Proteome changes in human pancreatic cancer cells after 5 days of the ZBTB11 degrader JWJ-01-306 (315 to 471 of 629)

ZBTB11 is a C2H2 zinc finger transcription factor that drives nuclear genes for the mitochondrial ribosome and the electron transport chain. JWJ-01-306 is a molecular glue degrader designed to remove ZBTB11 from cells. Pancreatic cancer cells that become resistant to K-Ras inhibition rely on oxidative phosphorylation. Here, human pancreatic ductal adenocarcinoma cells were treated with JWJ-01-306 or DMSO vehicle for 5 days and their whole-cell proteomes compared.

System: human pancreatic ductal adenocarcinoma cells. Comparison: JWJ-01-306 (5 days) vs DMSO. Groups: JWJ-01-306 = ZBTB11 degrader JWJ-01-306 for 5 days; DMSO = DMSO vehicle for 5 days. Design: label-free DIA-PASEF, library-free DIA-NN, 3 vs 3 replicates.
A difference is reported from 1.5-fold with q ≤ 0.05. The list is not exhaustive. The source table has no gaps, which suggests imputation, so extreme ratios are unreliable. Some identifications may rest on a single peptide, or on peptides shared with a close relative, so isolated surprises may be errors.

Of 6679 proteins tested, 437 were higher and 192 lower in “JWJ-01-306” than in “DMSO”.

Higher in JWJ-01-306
  GOLT1B – Vesicle transport protein GOT1B | 1.9×, 3/3 agree, q=0.001
  UGGT2 – UDP-glucose:glycoprotein glucosyltransferase 2 | 1.9×, 3/3 agree, q=0.0002
  SEC31A – Protein transport protein Sec31A | 1.9×, 3/3 agree, q=7e-06
  SDF2L1 – Stromal cell-derived factor 2-like protein 1 | 1.9×, 3/3 agree, q=4e-05
  EML2 – Echinoderm microtubule-associated protein-like 2 | 1.9×, 3/3 agree, q=7e-06
  RAB2A/RAB2B – Ras-related protein Rab-2A | 1.9×, 3/3 agree, q=2e-05
  GNPDA1 – Glucosamine-6-phosphate deaminase 1 | 1.9×, 3/3 agree, q=8e-05
  ALG2 – Alpha-1,3/1,6-mannosyltransferase ALG2 | 1.9×, 3/3 agree, q=5e-05
  DHRS7 – Dehydrogenase/reductase SDR family member 7 | 1.9×, 3/3 agree, q=4e-05
  SKIC3 – Superkiller complex protein 3 | 1.9×, 3/3 agree, q=0.02
  ATG13 – Autophagy-related protein 13 | 1.9×, 3/3 agree, q=0.009
  ERP44 – Endoplasmic reticulum resident protein 44 | 1.8×, 3/3 agree, q=5e-06
  FAM8A1 – Protein FAM8A1 | 1.8×, 3/3 agree, q=0.0005
  STARD3NL – STARD3 N-terminal-like protein | 1.8×, 3/3 agree, q=0.0004
  G6PD – Glucose-6-phosphate 1-dehydrogenase | 1.8×, 3/3 agree, q=5e-06
  PGD – 6-phosphogluconate dehydrogenase, decarboxylating | 1.8×, 3/3 agree, q=5e-06
  TMEM38B – Trimeric intracellular cation channel type B | 1.8×, 3/3 agree, q=0.03
  TPST1 – Protein-tyrosine sulfotransferase 1 | 1.8×, 3/3 agree, q=0.002
  TBL2 – Transducin beta-like protein 2 | 1.8×, 3/3 agree, q=5e-05
  LNPK – Endoplasmic reticulum junction formation protein lunapark | 1.8×, 3/3 agree, q=0.0001
  IDH1 – Isocitrate dehydrogenase [NADP] cytoplasmic | 1.8×, 3/3 agree, q=7e-06
  COPG1 – Coatomer subunit gamma-1 | 1.8×, 3/3 agree, q=8e-06
  YIPF3 – Protein YIPF3 | 1.8×, 3/3 agree, q=0.004
  MYDGF – Myeloid-derived growth factor | 1.8×, 3/3 agree, q=2e-05
  SEC61B – Protein transport protein Sec61 subunit beta | 1.8×, 3/3 agree, q=0.0004
  CHMP1B – Charged multivesicular body protein 1b | 1.8×, 3/3 agree, q=0.003
  MTFP1 – Mitochondrial fission process protein 1 | 1.8×, 3/3 agree, q=0.01
  SYAP1 – Synapse-associated protein 1 | 1.8×, 3/3 agree, q=7e-06
  SAR1A/SAR1B – Small COPII coat GTPase SAR1A | 1.8×, 3/3 agree, q=2e-05
  MOSPD2 – Motile sperm domain-containing protein 2 | 1.8×, 3/3 agree, q=4e-05
  YIPF5 – Protein YIPF5 | 1.8×, 3/3 agree, q=0.001
  COG3 – Conserved oligomeric Golgi complex subunit 3 | 1.8×, 3/3 agree, q=2e-05
  M6PR – Cation-dependent mannose-6-phosphate receptor | 1.8×, 3/3 agree, q=0.003
  DRAM2 – DNA damage-regulated autophagy modulator protein 2 | 1.8×, 3/3 agree, q=0.009
  RAB1A/RAB1B – Ras-related protein Rab-1A | 1.8×, 3/3 agree, q=0.0002
  EMC7 – Endoplasmic reticulum membrane protein complex subunit 7 | 1.8×, 3/3 agree, q=0.0001
  ME1 – NADP-dependent malic enzyme | 1.8×, 3/3 agree, q=9e-06
  GOLGA3 – Golgin subfamily A member 3 | 1.8×, 3/3 agree, q=8e-06
  SLC30A5 – Proton-coupled zinc antiporter SLC30A5 | 1.8×, 3/3 agree, q=0.003
  FBXL15 – F-box/LRR-repeat protein 15 | 1.8×, 3/3 agree, q=3e-05
  PDIA6 – Protein disulfide-isomerase A6 | 1.8×, 3/3 agree, q=1e-05
  RAB11B – Ras-related protein Rab-11B | 1.8×, 3/3 agree, q=0.0008
  ERLEC1 – Endoplasmic reticulum lectin 1 | 1.8×, 3/3 agree, q=5e-05
  SRPRB – Signal recognition particle receptor subunit beta | 1.8×, 3/3 agree, q=1e-05
  TNFRSF6B – Tumor necrosis factor receptor superfamily member 6B | 1.8×, 3/3 agree, q=6e-06
  YKT6 – Synaptobrevin homolog YKT6 | 1.8×, 3/3 agree, q=7e-05
  GORAB – RAB6-interacting golgin | 1.8×, 3/3 agree, q=0.02
  RAB30 – Ras-related protein Rab-30 | 1.8×, 3/3 agree, q=0.01
  ACAD11 – Acyl-CoA dehydrogenase family member 11 | 1.8×, 3/3 agree, q=2e-05
  ACSL4/ACSL3 – Long-chain-fatty-acid--CoA ligase 4 | 1.8×, 3/3 agree, q=0.0005
  ALG11 – GDP-Man:Man(3)GlcNAc(2)-PP-Dol alpha-1,2-mannosyltransferase | 1.8×, 3/3 agree, q=0.0005
  GOLGA4 – Golgin subfamily A member 4 | 1.8×, 3/3 agree, q=4e-05
  ORMDL2 – ORM1-like protein 2 | 1.8×, 3/3 agree, q=0.03
  CANT1 – Soluble calcium-activated nucleotidase 1 | 1.8×, 3/3 agree, q=6e-05
  SLC30A6 – Zinc transporter 6 | 1.8×, 3/3 agree, q=0.001
  LRRC20 – Leucine-rich repeat-containing protein 20 | 1.8×, 3/3 agree, q=0.002
  YIPF4 – Protein YIPF4 | 1.8×, 3/3 agree, q=0.0001
  RTL8C – Retrotransposon Gag-like protein 8C | 1.8×, 3/3 agree, q=0.003
  TRIP11 – Thyroid receptor-interacting protein 11 | 1.8×, 3/3 agree, q=2e-05
  GMPPA – Mannose-1-phosphate guanylyltransferase regulatory subunit alpha | 1.8×, 3/3 agree, q=0.0003
  OSBP – Oxysterol-binding protein 1 | 1.8×, 3/3 agree, q=7e-06
  SND1 – Staphylococcal nuclease domain-containing protein 1 | 1.7×, 3/3 agree, q=7e-06
  MDH1 – Malate dehydrogenase, cytoplasmic | 1.7×, 3/3 agree, q=1e-05
  MSL3 – MSL complex subunit 3 | 1.7×, 3/3 agree, q=0.005
  RAB15 – Ras-related protein Rab-15 | 1.7×, 3/3 agree, q=0.0001
  ACACA – Acetyl-CoA carboxylase 1 | 1.7×, 3/3 agree, q=7e-06
  SPAG9 – C-Jun-amino-terminal kinase-interacting protein 4 | 1.7×, 3/3 agree, q=1e-05
  TPRG1L – Tumor protein p63-regulated gene 1-like protein | 1.7×, 3/3 agree, q=0.0008
  TPMT – Thiopurine S-methyltransferase | 1.7×, 3/3 agree, q=7e-05
  RUSF1 – RUS family member 1 | 1.7×, 3/3 agree, q=0.0008
  ANGEL1 – Protein angel homolog 1 | 1.7×, 3/3 agree, q=0.002
  UFM1 – Ubiquitin-fold modifier 1 | 1.7×, 3/3 agree, q=0.01
  HFE – Hereditary hemochromatosis protein | 1.7×, 3/3 agree, q=0.004
  CALCOCO1 – Calcium-binding and coiled-coil domain-containing protein 1 | 1.7×, 3/3 agree, q=0.0002
  EMC6 – ER membrane protein complex subunit 6 | 1.7×, 3/3 agree, q=0.004
  HSD3B7 – 3 beta-hydroxysteroid dehydrogenase type 7 | 1.7×, 3/3 agree, q=0.0003
  USO1 – General vesicular transport factor p115 | 1.7×, 3/3 agree, q=9e-05
  TNFRSF10B – Tumor necrosis factor receptor superfamily member 10B | 1.7×, 3/3 agree, q=0.0007
  CST3 – Cystatin-C | 1.7×, 3/3 agree, q=0.0001
  MSTO1 – Protein misato homolog 1 | 1.7×, 3/3 agree, q=2e-05
  HEATR5A – HEAT repeat-containing protein 5A | 1.7×, 3/3 agree, q=0.001
  EIF2S3B – Eukaryotic translation initiation factor 2 subunit 3B | 1.7×, 3/3 agree, q=5e-05
  ATL2 – Atlastin-2 | 1.7×, 3/3 agree, q=5e-05
  UBOX5 – RING finger protein 37 | 1.7×, 3/3 agree, q=0.002
  LPCAT3 – Lysophospholipid acyltransferase 5 | 1.7×, 3/3 agree, q=0.001
  EDEM3 – ER degradation-enhancing alpha-mannosidase-like protein 3 | 1.7×, 3/3 agree, q=0.0004
  ABCB8 – Mitochondrial potassium channel ATP-binding subunit | 1.7×, 3/3 agree, q=4e-05
  SGTB – Small glutamine-rich tetratricopeptide repeat-containing protein beta | 1.7×, 3/3 agree, q=2e-05
  DNAJB11 – DnaJ homolog subfamily B member 11 | 1.7×, 3/3 agree, q=9e-05
  NAPA – Alpha-soluble NSF attachment protein | 1.7×, 3/3 agree, q=8e-06
  AGTRAP – Type-1 angiotensin II receptor-associated protein | 1.7×, 3/3 agree, q=0.01
  RAB6A/RAB6B – Ras-related protein Rab-6A | 1.7×, 3/3 agree, q=0.007
  SRPRA – Signal recognition particle receptor subunit alpha | 1.7×, 3/3 agree, q=0.0001
  TFRC – Transferrin receptor protein 1 | 1.7×, 3/3 agree, q=0.0001
  AARS1 – Alanine--tRNA ligase, cytoplasmic | 1.7×, 3/3 agree, q=1e-05
  PAQR7 – Membrane progestin receptor alpha | 1.7×, 3/3 agree, q=0.02
  GOPC – Golgi-associated PDZ and coiled-coil motif-containing protein | 1.7×, 3/3 agree, q=0.0004
  PDIA3 – Protein disulfide-isomerase A3 | 1.7×, 3/3 agree, q=4e-05
  RAB43 – Ras-related protein Rab-43 | 1.7×, 3/3 agree, q=0.0002
  RAB7A – Ras-related protein Rab-7a | 1.7×, 3/3 agree, q=2e-05
  CHMP2B – Charged multivesicular body protein 2b | 1.7×, 3/3 agree, q=7e-05
  ACLY – ATP-citrate synthase | 1.7×, 3/3 agree, q=3e-05
  LRRC59 – Leucine-rich repeat-containing protein 59 | 1.7×, 3/3 agree, q=4e-05
  MROH1 – Maestro heat-like repeat-containing protein family member 1 | 1.7×, 3/3 agree, q=0.003
  TBC1D25 – TBC1 domain family member 25 | 1.7×, 3/3 agree, q=0.007
  ATG3 – Ubiquitin-like-conjugating enzyme ATG3 | 1.7×, 3/3 agree, q=2e-05
  GOLPH3L – Golgi phosphoprotein 3-like | 1.7×, 3/3 agree, q=3e-05
  EMC4 – ER membrane protein complex subunit 4 | 1.7×, 3/3 agree, q=7e-05
  CHPF2 – Chondroitin sulfate glucuronyltransferase | 1.7×, 3/3 agree, q=0.02
  TMEM39A – Transmembrane protein 39A | 1.7×, 3/3 agree, q=0.005
  COG1 – Conserved oligomeric Golgi complex subunit 1 | 1.7×, 3/3 agree, q=2e-05
  CNPY2 – Protein canopy homolog 2 | 1.7×, 3/3 agree, q=2e-05
  TMEM33 – Transmembrane protein 33 | 1.7×, 3/3 agree, q=0.001
  SEC61A1 – Protein transport protein Sec61 subunit alpha isoform 1 | 1.7×, 3/3 agree, q=5e-05
  TAPBP – Tapasin | 1.7×, 3/3 agree, q=7e-05
  SCYL1 – N-terminal kinase-like protein | 1.7×, 3/3 agree, q=4e-05
  SLC38A10 – Solute carrier family 38 member 10 | 1.7×, 3/3 agree, q=0.0002
  GNPTG – N-acetylglucosamine-1-phosphotransferase subunit gamma | 1.7×, 3/3 agree, q=0.0005
  GPC1 – Glypican-1 | 1.6×, 3/3 agree, q=0.007
  GOLGB1 – Golgin subfamily B member 1 | 1.6×, 3/3 agree, q=2e-05
  NEU1 – Sialidase-1 | 1.6×, 3/3 agree, q=0.0002
  TBC1D23 – TBC1 domain family member 23 | 1.6×, 3/3 agree, q=0.0002

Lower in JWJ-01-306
  PIMREG – Protein PIMREG | 1.5×, 3/3 agree, q=0.03
  SUN2 – SUN domain-containing protein 2 | 1.5×, 3/3 agree, q=9e-05
  MRPL55 – Large ribosomal subunit protein mL55 | 1.5×, 3/3 agree, q=0.001
  CBR4 – 3-oxoacyl-[acyl-carrier-protein] reductase | 1.5×, 3/3 agree, q=0.004
  HDHD5 – Haloacid dehalogenase-like hydrolase domain-containing 5 | 1.5×, 3/3 agree, q=6e-05
  NEDD9 – Enhancer of filamentation 1 | 1.5×, 3/3 agree, q=0.0003
  POLE – DNA polymerase epsilon catalytic subunit A | 1.5×, 3/3 agree, q=0.01
  BCS1L – Mitochondrial chaperone BCS1 | 1.5×, 3/3 agree, q=0.0001
  MED31 – Mediator of RNA polymerase II transcription subunit 31 | 1.5×, 3/3 agree, q=0.04
  MT-ND1 – NADH-ubiquinone oxidoreductase chain 1 | 1.5×, 3/3 agree, q=0.001
  HMCES – Abasic site processing protein HMCES | 1.5×, 3/3 agree, q=7e-05
  TNS2/TNS3 – Tensin-2 | 1.5×, 3/3 agree, q=0.0003
  MRPL48 – Large ribosomal subunit protein mL48 | 1.5×, 3/3 agree, q=0.0005
  SLC12A7 – Solute carrier family 12 member 7 | 1.5×, 3/3 agree, q=0.0005
  METTL15 – 12S rRNA N(4)-cytidine methyltransferase METTL15 | 1.5×, 3/3 agree, q=0.007
  PIP5K1C/PIP5K1A – Phosphatidylinositol 4-phosphate 5-kinase type-1 gamma | 1.5×, 3/3 agree, q=0.003
  MBD3 – Methyl-CpG-binding domain protein 3 | 1.5×, 3/3 agree, q=0.0002
  TP53 – Cellular tumor antigen p53 | 1.5×, 3/3 agree, q=4e-05
  RPP14 – Ribonuclease P protein subunit p14 | 1.5×, 3/3 agree, q=0.03
  GPRIN1 – G protein-regulated inducer of neurite outgrowth 1 | 1.5×, 3/3 agree, q=0.0001
  ZDHHC3 – Palmitoyltransferase ZDHHC3 | 1.5×, 3/3 agree, q=0.02
  MPG – DNA-3-methyladenine glycosylase | 1.5×, 3/3 agree, q=0.0002
  MCM7 – DNA replication licensing factor MCM7 | 1.5×, 3/3 agree, q=2e-05
  MRPL40 – Large ribosomal subunit protein mL40 | 1.5×, 3/3 agree, q=0.0003
  CCDC86 – Coiled-coil domain-containing protein 86 | 1.5×, 3/3 agree, q=0.005
  FAM107B – Protein FAM107B | 1.5×, 3/3 agree, q=0.0006
  ICE1 – Little elongation complex subunit 1 | 1.5×, 3/3 agree, q=0.01
  MRM2 – rRNA methyltransferase 2, mitochondrial | 1.5×, 3/3 agree, q=0.05
  ADNP – Activity-dependent neuroprotector homeobox protein | 1.5×, 3/3 agree, q=0.0002
  GTF3C3 – General transcription factor 3C polypeptide 3 | 1.5×, 3/3 agree, q=0.0001
  ID1 – DNA-binding protein inhibitor ID-1 | 1.5×, 3/3 agree, q=0.01
  SFMBT1 – Scm-like with four MBT domains protein 1 | 1.5×, 3/3 agree, q=0.04
  LIMS2 – LIM and senescent cell antigen-like-containing domain protein 2 | 1.5×, 3/3 agree, q=0.03
  RCOR3 – REST corepressor 3 | 1.5×, 3/3 agree, q=0.004
  CNOT8 – CCR4-NOT transcription complex subunit 8 | 1.5×, 3/3 agree, q=0.03